**Homo sapiens NR3C2 (Mineralocorticoid receptor)**

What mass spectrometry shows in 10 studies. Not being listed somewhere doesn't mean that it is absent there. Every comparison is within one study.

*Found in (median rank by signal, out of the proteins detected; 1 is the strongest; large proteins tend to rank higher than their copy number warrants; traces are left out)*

Ramos cells: rank 4400 of 6800 (1 study)
lymphoma cell lines: rank 5900 of 9100 (1 study)

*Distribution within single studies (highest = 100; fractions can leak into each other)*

HCC1569 cells 100, HCC1187 cells 66, HCC70 cells 60, SK-BR-3 cells 53, down to MCF7 cells 30

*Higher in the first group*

human 22Rv1 prostate cancer cells vs human RWPE-1 benign prostate epithelial cells; 22Rv1 prostate cancer cells vs benign RWPE-1 cells, both in MEM: quantified only in 22Rv1 (n=3)
proliferative early-passage human IMR90 lung fibroblasts; serum starvation (0.01% FBS, 1 day) vs complete medium: 1.7-fold (n=3)
human IMR90 lung fibroblasts; replicative senescent vs proliferative cells: 1.6-fold (n=4)
human IMR90 lung fibroblasts; replicative senescence vs proliferative cells: 1.6-fold (n=4)
human JMSU1 bladder cancer cells; erdafitinib-resistant vs parental: 4.6-fold (n=3)

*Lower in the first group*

differentiated polarized monolayers of human ARPE-19 cells; LPS (24 h) vs untreated: 1.3-fold (n=3)
human HEK293T cells; MG132 vs DMSO in complete medium: 1.9-fold (n=4)
human HEK293T cells; MLN4924 vs DMSO in complete medium: 2.1-fold (n=4)
human HEK293T cells; MG132 vs DMSO in cysteine-free medium: 2-fold (n=4)
human HEK293T cells; MLN4924 vs DMSO in cysteine-free medium: 2-fold (n=4)
proliferative early-passage human IMR90 lung fibroblasts; DMAG-17 (3 days) vs untreated: 2.9-fold (n=3)
early-stage non-small cell lung cancer tumours; squamous cell carcinoma vs adenocarcinoma: 1.3-fold (n=32)
early-stage non-small cell lung cancer tumours; large cell carcinoma vs adenocarcinoma: 1.3-fold (n=22)
early-stage non-small cell lung cancer tumours; large cell neuroendocrine carcinoma vs adenocarcinoma: 1.5-fold (n=10)

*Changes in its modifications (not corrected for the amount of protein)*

S250 phosphorylation (P08235): human cardiac myocytes (HCM) in culture; 10% serum (10 min) vs untreated: 6.3-fold lower (n=4)
S259 phosphorylation (P08235): human ML-1 cells; 10% serum (10 min) vs untreated: 1.6-fold lower (n=4)
S283 phosphorylation (P08235): human BT-474 cells; 10% serum (10 min) vs untreated: 3.7-fold higher (n=4)
S283 phosphorylation (P08235): human cardiac myocytes (HCM) in culture; 10% serum (10 min) vs untreated: 1.8-fold higher (n=4)
S299 phosphorylation (P08235): human ML-1 cells; 10% serum (10 min) vs untreated: 2.3-fold higher (n=4)